# NSRP1 Nuclear speckle splicing regulatory protein 1, Homo sapiens [Q9H0G5] (entries 1 to 187 of 374)

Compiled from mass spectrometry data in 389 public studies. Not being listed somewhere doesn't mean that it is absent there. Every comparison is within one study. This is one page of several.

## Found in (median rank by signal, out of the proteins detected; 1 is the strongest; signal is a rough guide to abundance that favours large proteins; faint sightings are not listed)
SW1990 cells	rank 820 of 7000 (1 study)
JJN-3 cells	rank 1000 of 8400 (1 study)
Mast97 cells	rank 1100 of 8700 (1 study)
KCNR cells	rank 1400 of 8700 (1 study)
MAST109 cells	rank 1400 of 8700 (1 study)
KBM-7 cells	rank 1500 of 7500 (1 study)
foreskin fibroblasts	rank 1500 of 7200 (1 study)
MFM223 and MDA-MB-231 cells	rank 1700 of 6900 (1 study)
DAOY cells	rank 1800 of 7000 (1 study)
LNCaP AI cells	rank 1800 of 6700 (1 study)
fibroblasts (Homo sapiens with Human betaherpesvirus 5)	rank 1800 of 6900 (1 study)
A549-ACE2 cells	rank 1700 of 6300 (1 study)
embryoid bodies	rank 1800 of 7200 (1 study)
NCI-H929 cells	rank 2000 of 8500 (1 study)
K029A cells	rank 1800 of 6600 (1 study)
VCaP cells	rank 1800 of 7100 (1 study)
NCI-H1975 cells	rank 2000 of 7900 (1 study)
NALM-6 cells	rank 2000 of 8100 (1 study)
GSC456 glioblastoma stem cells	rank 1900 of 7000 (1 study)
Ramos cells	rank 1900 of 6700 (2 studies, 380 to 3400)
glioblastoma cells	rank 1900 of 7200 (1 study)
RC-K8 cells	rank 2100 of 7800 (1 study)
HAP1 cells	rank 2000 of 7200 (7 studies, 1100 to 4900)
mammary xenograft tumor (Homo sapiens with Mus musculus)	rank 2100 of 8100 (1 study)
GP2d cells	rank 1900 of 6200 (1 study)
renal proximal tubular epithelial cells	rank 2100 of 7500 (1 study)
HFFF-TERT fibroblasts (Homo sapiens with human cytomegalovirus)	rank 2000 of 7300 (1 study)
renal proximal tubular epithelial cells (Homo sapiens with BK polyomavirus)	rank 2200 of 7500 (1 study)
urothelial cells	rank 2200 of 7500 (1 study)
BLM cells	rank 2200 of 7700 (1 study)
HLE-B3 cells	rank 1800 of 4600 (1 study)
HEK293T cells (Homo sapiens with Severe acute respiratory syndrome coronavirus 2)	rank 1900 of 5200 (1 study)
urothelial cells (Homo sapiens with BK polyomavirus)	rank 2300 of 7500 (1 study)
SEM cells	rank 2400 of 8100 (1 study)
TIG-3 cells	rank 2200 of 6700 (1 study)
HFFF2 cells (Homo sapiens with Human betaherpesvirus 5)	rank 2200 of 6800 (1 study)
CHME3 cells	rank 1600 of 3800 (1 study)
LPS141 cells	rank 2400 of 8200 (1 study)
K562 cells	rank 2300 of 6900 (14 studies, middle half 1700 to 4100)
Caco-2 cells	rank 2100 of 5800 (2 studies, 390 to 3800)
SNU-C5 cells (Homo sapiens with Escherichia coli)	rank 2700 of 9100 (1 study)
22Rv1 cells	rank 2000 of 4800 (2 studies, 1400 to 2500)
SNU-C5 cells	rank 2500 of 8000 (1 study)
bone marrow plasma cells	rank 2200 of 5900 (1 study)
293T cells (Homo sapiens with Severe acute respiratory syndrome coronavirus 2)	rank 2500 of 7600 (1 study)
pericytes (Homo sapiens with Severe acute respiratory syndrome coronavirus 2)	rank 2400 of 6500 (1 study)
293T cells	rank 2600 of 7600 (1 study)
HaCaT cells (Homo sapiens with Human alphaherpesvirus 1)	rank 2300 of 5800 (1 study)
A-498 cells	rank 2600 of 7400 (1 study)
embryonic stem cells	rank 2900 of 9000 (3 studies, 2500 to 4000)
MD55A3 cells	rank 2700 of 7700 (1 study)
Flp-In 293 cells	rank 2700 of 7700 (1 study)
NCI-H2030 cells	rank 2700 of 7900 (1 study)
A549 cells (Homo sapiens with Influenza A virus)	rank 2900 of 8600 (3 studies, 1800 to 3000)
SK-BR-3 cells	rank 2300 of 5700 (2 studies, 1500 to 3100)
SK-MEL-147 cells	rank 2800 of 8000 (1 study)
A549 cells (Homo sapiens with Simian adenovirus Y25 with Severe acute respiratory syndrome coronavirus 2)	rank 2500 of 6400 (1 study)
BT-549 cells	rank 2700 of 7200 (2 studies, 1800 to 3500)
LM2 cells	rank 2700 of 7400 (1 study)
NCI-H1568 cells	rank 2700 of 7200 (1 study)
OVCAR-8 cells	rank 2600 of 6600 (1 study)
kidney tubular epithelial cells	rank 3000 of 9200 (1 study)
A431 cells	rank 2900 of 8000 (2 studies, 2800 to 2900)
OCI-Ly1 cells	rank 2900 of 7900 (1 study)
pericytes (Homo sapiens with Human immunodeficiency virus 1 with Severe acute respiratory syndrome coronavirus 2)	rank 2600 of 6500 (1 study)
HFFF-TERT fibroblasts (Homo sapiens with Human betaherpesvirus 5)	rank 2700 of 7000 (2 studies, 2700 to 2800)
MCF7 and T47D cells	rank 2800 of 7400 (1 study)
KM12L4a cells	rank 2500 of 5600 (1 study)
N/TERT-1 keratinocytes	rank 2800 of 6900 (1 study)
mesenchymal stem cells	rank 2800 of 6900 (2 studies, 1200 to 4500)
T-ALL cells	rank 3000 of 7500 (1 study)
DLD-1 cells	rank 3000 of 7800 (4 studies, 1400 to 5900)
HT-1080 cells	rank 3200 of 8500 (2 studies, 2800 to 3600)
Flp-In T-REx 293 cells	rank 3200 of 8300 (1 study)
EBC-1 cells	rank 2900 of 7100 (1 study)
KMS-34 cells	rank 2400 of 4700 (1 study)
Ishikawa cells	rank 2900 of 6800 (1 study)
Huh7 cells (Homo sapiens with Severe acute respiratory syndrome coronavirus 2)	rank 3100 of 7600 (1 study)
MRC-5 cells	rank 2500 of 4700 (2 studies, 2000 to 2900)
OCI cells	rank 1800 of 2600 (1 study)
ovarian clear cell carcinoma cells	rank 2800 of 6100 (1 study)
fibroblasts (Homo sapiens with Murine respirovirus)	rank 3100 of 7300 (1 study)
PSN1 cells	rank 3400 of 8900 (1 study)
GAMG cells	rank 3000 of 7000 (2 studies, 2100 to 4000)
U2OS cells	rank 3200 of 7600 (7 studies, 1900 to 6600)
U1 cells (Homo sapiens with Human immunodeficiency virus 1)	rank 2900 of 6400 (1 study)
MDA-MB-231 cells	rank 2900 of 6100 (16 studies, middle half 2300 to 3800)
fibroblasts	rank 3200 of 7300 (3 studies, 2300 to 5000)
HFFF2 cells	rank 3000 of 6700 (1 study)
SUM159PT cells	rank 3000 of 6400 (3 studies, 1400 to 3800)
LNCaP cells	rank 3000 of 6500 (2 studies, 2000 to 4100)
MRC-5 cells (Homo sapiens with Simian adenovirus Y25 with Severe acute respiratory syndrome coronavirus 2)	rank 2900 of 5900 (1 study)
U937 cells	rank 2900 of 5800 (5 studies, 2500 to 3400)
MM.1S cells	rank 3000 of 6400 (4 studies, 1200 to 3800)
iPSC-derived neuronal cells	rank 3300 of 7600 (1 study)
ARPE-19 cells	rank 3400 of 8300 (1 study)
RKO cells	rank 3200 of 7000 (5 studies, 1300 to 3500)
MEL202 R625G-DEG cells	rank 3300 of 7900 (1 study)
A549-ACE2 cells (Homo sapiens with Severe acute respiratory syndrome coronavirus 2)	rank 2900 of 6000 (2 studies, 1900 to 4000)
prostate tumor orthograft (Homo sapiens with Mus musculus)	rank 2100 of 3100 (1 study)
gastric cancer cell lines	rank 3300 of 7500 (1 study)
Jurkat cells	rank 3300 of 7500 (9 studies, middle half 2600 to 4000)
A549 cells	rank 3200 of 6900 (15 studies, middle half 2600 to 4200)
Caco-2 cells (Homo sapiens with Severe acute respiratory syndrome coronavirus 2)	rank 2800 of 5200 (3 studies, 2600 to 3900)
HEK293 Flp-In cells	rank 3600 of 8400 (1 study)
A375 cells	rank 3300 of 6800 (7 studies, 1900 to 4900)
valve interstitial cells	rank 3500 of 7600 (1 study)
SW480 cells	rank 3400 of 7400 (6 studies, 1700 to 5100)
fibroblasts (Homo sapiens with human cytomegalovirus)	rank 3200 of 6600 (1 study)
HEK293 cells	rank 3400 of 7100 (26 studies, middle half 2600 to 4400)
SK-MEL-2 cells	rank 3600 of 8000 (1 study)
tumor pericytes	rank 3000 of 5600 (1 study)
iPSC-derived neural cells	rank 3700 of 8300 (1 study)
cancer cell lines	rank 3400 of 6900 (2 studies, 3200 to 3500)
MOLT-4 cells	rank 3000 of 5600 (2 studies, 2200 to 3800)
1BR3-hTERT cells	rank 3500 of 7400 (1 study)
SIG-M5 cells	rank 3100 of 5800 (1 study)
lymphoma cell lines	rank 3900 of 9100 (1 study)
MelJuSo cells	rank 3400 of 6700 (1 study)
A549-hACE2 cells	rank 3400 of 6700 (1 study)
PANC-1 cells	rank 3700 of 7800 (3 studies, 3300 to 4200)
MIA PaCa-2 cells	rank 3400 of 6900 (4 studies, 1700 to 5000)
CD4+ T cells	rank 3600 of 7700 (1 study)
THP-1 macrophages	rank 3300 of 6300 (2 studies, 2900 to 3700)
RS4;11 cells	rank 3200 of 5800 (1 study)
NB1 cells	rank 3800 of 8300 (2 studies, 940 to 6700)
A549-hACE2 cells (Homo sapiens with Severe acute respiratory syndrome coronavirus 2)	rank 3400 of 6700 (1 study)
Kasumi-1 cells	rank 2700 of 4200 (3 studies, 1700 to 3900)
Huh7 cells (Homo sapiens with MERS coronavirus)	rank 3500 of 6900 (1 study)
SH-SY5Y cells	rank 3900 of 8600 (8 studies, middle half 3300 to 4800)
Ewing sarcoma xenograft tumors (Homo sapiens with Mus musculus)	rank 3200 of 5600 (1 study)
pericytes	rank 3400 of 6500 (1 study)
AC16 cells (Homo sapiens with Severe acute respiratory syndrome coronavirus 2)	rank 2900 of 4400 (1 study)
THP-1 cells	rank 3400 of 6100 (8 studies, middle half 2300 to 3700)
Merkel cell carcinoma xenograft tumor (Homo sapiens with Mus musculus)	rank 4500 of 11000 (1 study)
Huh7 cells (Homo sapiens with SARS coronavirus)	rank 3500 of 6500 (1 study)
HCT116 cells	rank 3600 of 6700 (14 studies, middle half 2800 to 3800)
SW620 cells	rank 3600 of 6800 (3 studies, 2800 to 4500)
HK-2 cells (Homo sapiens with Severe acute respiratory syndrome coronavirus 2)	rank 2900 of 4300 (1 study)
bone marrow mesenchymal stem cells	rank 3700 of 7100 (1 study)
NB4 cells	rank 3400 of 6000 (1 study)
prostate cancer cells	rank 4100 of 8400 (2 studies, 2700 to 5400)
AML cells	rank 3500 of 6200 (2 studies, 3400 to 3600)
mesangial cells	rank 3700 of 6800 (1 study)
T-REx-293 cells	rank 4200 of 8900 (1 study)
MDA-MB-468 cells	rank 4200 of 8800 (2 studies, 3400 to 5000)
HaCaT cells	rank 4100 of 8400 (3 studies, 2300 to 5200)
HEL cells	rank 3300 of 5500 (1 study)
neural stem cells	rank 4200 of 8400 (2 studies, 3700 to 4600)
MV4-11 cells	rank 3900 of 7400 (3 studies, 3300 to 5900)
U251 cells	rank 3700 of 6600 (2 studies, 3400 to 4000)
dermal microvascular endothelial cells	rank 3700 of 6500 (1 study)
THP-1 macrophages (Homo sapiens with Vaccinia virus)	rank 3900 of 7200 (1 study)
SK-MEL-28 cells	rank 4800 of 11000 (1 study)
HepG2 cells	rank 4000 of 7700 (6 studies, 2900 to 5100)
neural progenitor cells	rank 3900 of 7300 (3 studies, 3000 to 4700)
Hs 578T cells	rank 3500 of 5800 (1 study)
giant cell tumor of bone cells	rank 3900 of 7000 (1 study)
osteosarcoma cells	rank 3900 of 7100 (1 study)
breast	rank 3600 of 5900 (1 study)
SD-1 cells	rank 3500 of 5700 (1 study)
T47D cells	rank 3800 of 6900 (1 study)
iPSC-derived astrocytes (Homo sapiens with JC polyomavirus)	rank 4000 of 7600 (1 study)
SKOV3-IP1 cells	rank 3700 of 6300 (1 study)
LS180 cells	rank 4900 of 11000 (1 study)
Calu-3 cells	rank 4000 of 7400 (1 study)
tumor	rank 3700 of 6200 (1 study)
HL-60 cells	rank 3500 of 5600 (2 studies, 3200 to 3800)
TEX cells	rank 3900 of 6800 (1 study)
AMO-1 cells	rank 3400 of 5300 (1 study)
neurons	rank 3600 of 5800 (1 study)
cultured breast cell line	rank 3900 of 6900 (1 study)
KYSE-270 cells	rank 4300 of 8300 (1 study)
double-positive cells	rank 3600 of 5800 (1 study)
PL-21 cells	rank 3600 of 5700 (1 study)
cervical squamous cell carcinoma cells	rank 3800 of 6300 (1 study)
CD34+ hematopoietic stem/progenitor cells	rank 4000 of 7000 (1 study)
KM12C cells	rank 3900 of 6800 (1 study)
SNU-423 cells	rank 3900 of 6600 (1 study)
cultured cancer cells	rank 4400 of 8300 (1 study)
Huh7 cells	rank 4200 of 7600 (7 studies, 3200 to 5600)
Mono-Mac-6 cells	rank 3700 of 6000 (1 study)
A549 cells (Homo sapiens with Human adenovirus C serotype 5)	rank 3600 of 5600 (1 study)
KM12 cells	rank 3600 of 5500 (2 studies, 2500 to 4700)
OV231 cells	rank 4100 of 7200 (1 study)
trophectoderm-like cells	rank 4500 of 8600 (1 study)
OCI-AML3 cells	rank 3800 of 6000 (1 study)